## Proteome changes in human U2OS cells treated with bardoxolone

Bardoxolone is a synthetic triterpenoid that reacts with cysteines on Keap1. Keap1 is the adaptor that targets the transcription factor NRF2 for proteasomal degradation, so blocking it stabilizes NRF2 and induces antioxidant and detoxification genes. Human U2OS osteosarcoma cells were treated with bardoxolone or DMSO vehicle for 20 hours, and the soluble proteins were measured by label-free mass spectrometry.

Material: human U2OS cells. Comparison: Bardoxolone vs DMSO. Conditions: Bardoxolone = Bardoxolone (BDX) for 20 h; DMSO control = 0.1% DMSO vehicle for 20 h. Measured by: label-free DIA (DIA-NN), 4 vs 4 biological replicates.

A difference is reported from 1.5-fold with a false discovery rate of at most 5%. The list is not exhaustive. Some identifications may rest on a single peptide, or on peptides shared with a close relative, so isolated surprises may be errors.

Of 6608 proteins compared, 65 were higher and 77 lower in “Bardoxolone” than in “DMSO control”.

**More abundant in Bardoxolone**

| symbol | accession | protein name | factor | consistent replicates | q |
| --- | --- | --- | --- | --- | --- |
| HMOX1 | P09601 | Heme oxygenase 1 | 66x | 4/4 | 3e-12 |
| EFEMP1 | Q12805 | EGF-containing fibulin-like extracellular matrix protein 1 | 4.5x | 4/4 | 7e-08 |
| DDR2 | Q16832 | Discoidin domain-containing receptor 2 | 4.2x | 4/4 | 0.0002 |
| ABHD2 | P08910 | Monoacylglycerol lipase ABHD2 | 4.1x | 4/4 | 0.0001 |
| SLC7A11 | Q9UPY5 | Cystine/glutamate transporter | 3.3x | 4/4 | 5e-07 |
| GCLM | P48507 | Glutamate--cysteine ligase regulatory subunit | 2.9x | 4/4 | 3e-08 |
| CRIM1 | Q9NZV1 | Cysteine-rich motor neuron 1 protein | 2.7x | 4/4 | 0.009 |
| CYP4F11 | Q9HBI6 | Cytochrome P450 4F11 | 2.3x | 4/4 | 0.0009 |
| IFRD1 | O00458 | Interferon-related developmental regulator 1 | 2.3x | 4/4 | 0.0008 |
| ZSCAN31 | Q96LW9 | Zinc finger and SCAN domain-containing protein 31 | 2.2x | 4/4 | 5e-05 |
| SRXN1 | Q9BYN0 | Sulfiredoxin-1 | 2.1x | 4/4 | 2e-06 |
| NCF2 | P19878 | Neutrophil cytosol factor 2 | 2x | 4/4 | 0.0005 |
| SESN2 | P58004 | Sestrin-2 | 2x | 4/4 | 5e-05 |
| COL1A1 | P02452 | Collagen alpha-1(I) chain | 2x | 4/4 | 2e-05 |
| AEBP1 | Q8IUX7 | Adipocyte enhancer-binding protein 1 | 2x | 4/4 | 0.004 |
| VGF | O15240 | Neurosecretory protein VGF | 2x | 4/4 | 5e-05 |
| ABHD4 | Q8TB40 | (Lyso)-N-acylphosphatidylethanolamine lipase | 2x | 4/4 | 0.003 |
| PSAT1 | Q9Y617 | Phosphoserine aminotransferase | 1.9x | 4/4 | 3e-07 |
| TRIM16 | O95361 | Tripartite motif-containing protein 16 | 1.9x | 4/4 | 9e-06 |
| NAV3 | Q8IVL0 | Neuron navigator 3 | 1.9x | 4/4 | 0.0002 |
| AKR1C3 | P42330 | Aldo-keto reductase family 1 member C3 | 1.9x | 4/4 | 0.0003 |
| BACH1 | O14867 | Transcription regulator protein BACH1 | 1.9x | 4/4 | 3e-06 |
| SEC11C | Q9BY50 | Signal peptidase complex catalytic subunit SEC11C | 1.9x | 4/4 | 0.0005 |
| RAB39B | Q96DA2 | Ras-related protein Rab-39B | 1.9x | 4/4 | 0.001 |
| GCLC | P48506 | Glutamate--cysteine ligase catalytic subunit | 1.8x | 4/4 | 4e-07 |
| VLDLR | P98155 | Very low-density lipoprotein receptor | 1.8x | 4/4 | 0.002 |
| EIF4EBP1 | Q13541 | Eukaryotic translation initiation factor 4E-binding protein 1 | 1.8x | 4/4 | 0.02 |
| SQLE | Q14534 | Squalene monooxygenase | 1.8x | 4/4 | 9e-06 |
| SYF2 | O95926 | Pre-mRNA-splicing factor SYF2 | 1.8x | 4/4 | 0.04 |
| GNG4 | P50150 | Guanine nucleotide-binding protein G(I)/G(S)/G(O) subunit gamma-4 | 1.8x | 4/4 | 0.001 |
| MICOS10 | Q5TGZ0 | MICOS complex subunit MIC10 | 1.8x | 4/4 | 0.01 |
| ALAS1 | P13196 | 5-aminolevulinate synthase, non-specific, mitochondrial | 1.7x | 4/4 | 0.006 |
| HERPUD1 | Q15011 | Homocysteine-responsive endoplasmic reticulum-resident ubiquitin-like domain member 1 protein | 1.7x | 4/4 | 0.002 |
| ASNS | P08243 | Asparagine synthetase [glutamine-hydrolyzing] | 1.7x | 4/4 | 1e-06 |
| GPAT3 | Q53EU6 | Glycerol-3-phosphate acyltransferase 3 | 1.7x | 4/4 | 0.0006 |
| ABCB1 | P08183 | ATP-dependent translocase ABCB1 | 1.7x | 4/4 | 0.005 |
| AZI2 | Q9H6S1 | 5-azacytidine-induced protein 2 | 1.7x | 4/4 | 0.002 |
| PTPRF | P10586 | Receptor-type tyrosine-protein phosphatase F | 1.7x | 4/4 | 0.0005 |
| SAYSD1 | Q9NPB0 | SAYSvFN domain-containing protein 1 | 1.7x | 4/4 | 0.01 |
| CTH | P32929 | Cystathionine gamma-lyase | 1.7x | 4/4 | 2e-05 |
| CCN3 | P48745 | CCN family member 3 | 1.7x | 4/4 | 0.01 |
| NUPR1 | O60356 | Nuclear protein 1 | 1.6x | 4/4 | 0.002 |
| CDKN1A | P38936 | Cyclin-dependent kinase inhibitor 1 | 1.6x | 4/4 | 0.0001 |
| FTH1 | P02794 | Ferritin heavy chain | 1.6x | 4/4 | 0.0002 |
| AGRN | O00468 | Agrin | 1.6x | 4/4 | 2e-06 |
| MT1E | P04732 | Metallothionein-1E | 1.6x | 4/4 | 0.003 |
| LTBP2 | Q14767 | Latent-transforming growth factor beta-binding protein 2 | 1.6x | 4/4 | 3e-05 |
| MLLT11 | Q13015 | Protein AF1q | 1.6x | 4/4 | 0.004 |
| DNAJB4 | Q9UDY4 | DnaJ homolog subfamily B member 4 | 1.6x | 4/4 | 3e-06 |
| SLC1A4 | P43007 | Neutral amino acid transporter A | 1.6x | 4/4 | 2e-05 |
| MAP3K7CL | P57077 | MAP3K7 C-terminal-like protein | 1.6x | 4/4 | 0.001 |
| CCN1 | O00622 | CCN family member 1 | 1.6x | 4/4 | 5e-05 |
| COL5A2 | P05997 | Collagen alpha-2(V) chain | 1.6x | 4/4 | 7e-05 |
| RND3 | P61587 | Rho-related GTP-binding protein RhoE | 1.6x | 4/4 | 0.0004 |
| FBXO30 | Q8TB52 | F-box only protein 30 | 1.5x | 4/4 | 4e-05 |
| DCAF16 | Q9NXF7 | DDB1- and CUL4-associated factor 16 | 1.5x | 4/4 | 0.02 |
| COL5A1 | P20908 | Collagen alpha-1(V) chain | 1.5x | 4/4 | 0.0004 |
| GPT2 | Q8TD30 | Alanine aminotransferase 2 | 1.5x | 4/4 | 2e-05 |
| PLAU | P00749 | Urokinase-type plasminogen activator | 1.5x | 4/4 | 0.01 |
| MAP2 | P11137 | Microtubule-associated protein 2 | 1.5x | 4/4 | 0.0002 |
| MT2A | P02795 | Metallothionein-2 | 1.5x | 4/4 | 0.003 |
| DNAJC1 | Q96KC8 | DnaJ homolog subfamily C member 1 | 1.5x | 4/4 | 2e-05 |
| SQSTM1 | Q13501 | Sequestosome-1 | 1.5x | 4/4 | 0.0003 |
| CLIC2 | O15247 | Chloride intracellular channel protein 2 | 1.5x | 4/4 | 0.0007 |
| ORMDL3 | Q8N138 | ORM1-like protein 3 | 1.5x | 4/4 | 0.02 |

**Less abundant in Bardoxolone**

| symbol | accession | protein name | factor | consistent replicates | q |
| --- | --- | --- | --- | --- | --- |
| PHLDA1 | Q8WV24 | Pleckstrin homology-like domain family A member 1 | 4.1x | 3/3 | 0.0006 |
| ENC1 | O14682 | Ectoderm-neural cortex protein 1 | 4x | 4/4 | 2e-05 |
| FANCI | Q9NVI1 | Fanconi anemia group I protein | 3.5x | 4/4 | 2e-07 |
| FANCA | O15360 | Fanconi anemia group A protein | 3.2x | 3/3 | 0.01 |
| CYP2J2 | P51589 | Cytochrome P450 2J2 | 3x | 4/4 | 0.002 |
| FANCD2 | Q9BXW9 | Fanconi anemia group D2 protein | 2.9x | 4/4 | 1e-07 |
| CHCHD5 | Q9BSY4 | Coiled-coil-helix-coiled-coil-helix domain-containing protein 5 | 2.7x | 3/3 | 0.001 |
| ZFYVE26 | Q68DK2 | Zinc finger FYVE domain-containing protein 26 | 2.6x | 2/2 | 0.02 |
| USP3 | Q9Y6I4 | Ubiquitin carboxyl-terminal hydrolase 3 | 2.6x | 4/4 | 1e-06 |
| ALG8 | Q9BVK2 | Dolichyl pyrophosphate Glc1Man9GlcNAc2 alpha-1,3-glucosyltransferase | 2.4x | 3/3 | 5e-05 |
| TMBIM6 | P55061 | Bax inhibitor 1 | 2.3x | 4/4 | 5e-05 |
| ARL4C | P56559 | ADP-ribosylation factor-like protein 4C | 2.3x | 4/4 | 4e-05 |
| MAP2K6 | P52564 | Dual specificity mitogen-activated protein kinase kinase 6 | 2.3x | 3/3 | 0.04 |
| OASL | Q15646 | 2'-5'-oligoadenylate synthase-like protein | 2.3x | 3/3 | 0.004 |
| F2R | P25116 | Proteinase-activated receptor 1 | 2.3x | 4/4 | 0.005 |
| USP28 | Q96RU2 | Ubiquitin carboxyl-terminal hydrolase 28 | 2.2x | 4/4 | 5e-05 |
| PKMYT1 | Q99640 | Membrane-associated tyrosine- and threonine-specific cdc2-inhibitory kinase | 2.2x | 4/4 | 0.003 |
| BRAT1 | Q6PJG6 | Integrator complex assembly factor BRAT1 | 2.2x | 4/4 | 9e-08 |
| TINAGL1 | Q9GZM7 | Tubulointerstitial nephritis antigen-like | 2.2x | 3/3 | 0.002 |
| KLHL25 | Q9H0H3 | Kelch-like protein 25 | 2.2x | 4/4 | 0.0005 |
| SLC35E1 | Q96K37 | Solute carrier family 35 member E1 | 2.1x | 4/4 | 0.0003 |
| ZNF503 | Q96F45 | Zinc finger protein 503 | 2.1x | 3/3 | 0.004 |
| SOAT1 | P35610 | Sterol O-acyltransferase 1 | 2x | 4/4 | 1e-05 |
| SREBF1 | P36956 | Sterol regulatory element-binding protein 1 | 2x | 2/2 | 0.01 |
| FADS2 | O95864 | Acyl-CoA 6-desaturase | 2x | 4/4 | 5e-07 |
| FANCG | O15287 | Fanconi anemia group G protein | 2x | 4/4 | 0.005 |
| ZFYVE27 | Q5T4F4 | Protrudin | 1.9x | 4/4 | 0.0002 |
| FMNL3 | Q8IVF7 | Formin-like protein 3 | 1.9x | 4/4 | 0.0001 |
| CHCHD2 | Q9Y6H1 | Coiled-coil-helix-coiled-coil-helix domain-containing protein 2 | 1.9x | 4/4 | 3e-06 |
| FAM111B | Q6SJ93 | Serine protease FAM111B | 1.9x | 4/4 | 0.0008 |
| OCIAD2 | Q56VL3 | OCIA domain-containing protein 2 | 1.9x | 4/4 | 2e-06 |
| CDCA7L | Q96GN5 | Cell division cycle-associated 7-like protein | 1.8x | 4/4 | 0.001 |
| ADGRG1 | Q9Y653 | Adhesion G-protein coupled receptor G1 | 1.8x | 4/4 | 0.0003 |
| NOP9 | Q86U38 | Nucleolar protein 9 | 1.8x | 4/4 | 0.0001 |
| SKA2 | Q8WVK7 | Spindle and kinetochore-associated protein 2 | 1.8x | 4/4 | 0.003 |
| WBP1L | Q9NX94 | WW domain binding protein 1-like | 1.8x | 3/3 | 0.008 |
| SKA3 | Q8IX90 | Spindle and kinetochore-associated protein 3 | 1.8x | 4/4 | 0.009 |
| SLC36A4 | Q6YBV0 | Neutral amino acid uniporter 4 | 1.8x | 3/3 | 0.05 |
| PLOD2 | O00469 | Procollagen-lysine,2-oxoglutarate 5-dioxygenase 2 | 1.8x | 4/4 | 2e-06 |
| GHITM | Q9H3K2 | Growth hormone-inducible transmembrane protein | 1.8x | 4/4 | 4e-06 |
| TWSG1 | Q9GZX9 | Twisted gastrulation protein homolog 1 | 1.8x | 4/4 | 2e-05 |
| SLC44A2 | Q8IWA5 | Choline transporter-like protein 2 | 1.8x | 4/4 | 0.005 |
| PLAT | P00750 | Tissue-type plasminogen activator | 1.7x | 4/4 | 0.0008 |
| ESPL1 | Q14674 | Separin | 1.7x | 4/4 | 0.0004 |
| DEGS1 | O15121 | Sphingolipid delta(4)-desaturase DES1 | 1.7x | 4/4 | 0.004 |
| AP5S1 | Q9NUS5 | AP-5 complex subunit sigma-1 | 1.7x | 4/4 | 0.003 |
| SLC27A4 | Q6P1M0 | Long-chain fatty acid transport protein 4 | 1.7x | 4/4 | 3e-05 |
| SKA1 | Q96BD8 | SKA complex subunit 1 | 1.7x | 4/4 | 0.002 |
| VKORC1 | Q9BQB6 | Vitamin K epoxide reductase complex subunit 1 | 1.7x | 4/4 | 0.0003 |
| ORC6 | Q9Y5N6 | Origin recognition complex subunit 6 | 1.7x | 4/4 | 0.006 |
| DHCR24 | Q15392 | Delta(24)-sterol reductase | 1.7x | 4/4 | 2e-06 |
| SOX9 | P48436 | Transcription factor SOX-9 | 1.6x | 4/4 | 0.0003 |
| ZBTB40 | Q9NUA8 | Zinc finger and BTB domain-containing protein 40 | 1.6x | 3/3 | 0.04 |
| SETX | Q7Z333 | Probable helicase senataxin | 1.6x | 4/4 | 0.0004 |
| SLC25A32 | Q9H2D1 | Solute carrier family 25 member 32 | 1.6x | 4/4 | 6e-05 |
| TIMM8B | Q9Y5J9 | Mitochondrial import inner membrane translocase subunit Tim8 B | 1.6x | 4/4 | 0.0001 |
| GGCX | P38435 | Vitamin K-dependent gamma-carboxylase | 1.6x | 4/4 | 2e-06 |
| MTERF4 | Q7Z6M4 | Transcription termination factor 4, mitochondrial | 1.6x | 4/4 | 0.001 |
| MFN1 | Q8IWA4 | Mitofusin-1 | 1.6x | 4/4 | 0.0002 |
| LOXL4 | Q96JB6 | Lysyl oxidase homolog 4 | 1.6x | 4/4 | 0.0001 |
| MXRA8 | Q9BRK3 | Matrix remodeling-associated protein 8 | 1.6x | 4/4 | 0.02 |
| ITGB8 | P26012 | Integrin beta-8 | 1.6x | 4/4 | 0.04 |
| ERAL1 | O75616 | GTPase Era, mitochondrial | 1.6x | 4/4 | 5e-06 |
| SOD2 | P04179 | Superoxide dismutase [Mn], mitochondrial | 1.6x | 4/4 | 0.0005 |
| COA5 | Q86WW8 | Cytochrome c oxidase assembly factor 5 | 1.6x | 4/4 | 0.01 |
| NAB1 | Q13506 | NGFI-A-binding protein 1 | 1.6x | 4/4 | 0.03 |
| CLEC2B | Q92478 | C-type lectin domain family 2 member B | 1.6x | 4/4 | 0.005 |
| MBOAT2 | Q6ZWT7 | Membrane-bound glycerophospholipid O-acyltransferase 2 | 1.6x | 4/4 | 0.0004 |
| SLC38A10 | Q9HBR0 | Solute carrier family 38 member 10 | 1.6x | 4/4 | 0.002 |
| POLE | Q07864 | DNA polymerase epsilon catalytic subunit A | 1.6x | 4/4 | 6e-06 |
| XAGE1A | Q9HD64 | X antigen family member 1 | 1.6x | 4/4 | 0.004 |
| PDE5A | O76074 | cGMP-specific 3',5'-cyclic phosphodiesterase | 1.5x | 4/4 | 0.0008 |
| ECE1 | P42892 | Endothelin-converting enzyme 1 | 1.5x | 4/4 | 2e-05 |
| MTPAP | Q9NVV4 | Poly(A) RNA polymerase, mitochondrial | 1.5x | 4/4 | 6e-06 |
| TARBP2 | Q15633 | RISC-loading complex subunit TARBP2 | 1.5x | 4/4 | 0.001 |
| BTD | P43251 | Biotinidase | 1.5x | 4/4 | 0.005 |
| AP5B1 | Q2VPB7 | AP-5 complex subunit beta-1 | 1.5x | 4/4 | 0.03 |

Among the proteins that rise are canonical NRF2 targets: heme oxygenase 1, SLC7A11, both glutamate-cysteine ligase subunits, sulfiredoxin, AKR1C3 and ferritin heavy chain. Heme oxygenase 1 is near the detection limit in controls, so its fold change is imprecise. The decreases include several Fanconi anemia proteins, together with SREBF1 and SOAT1 of sterol metabolism.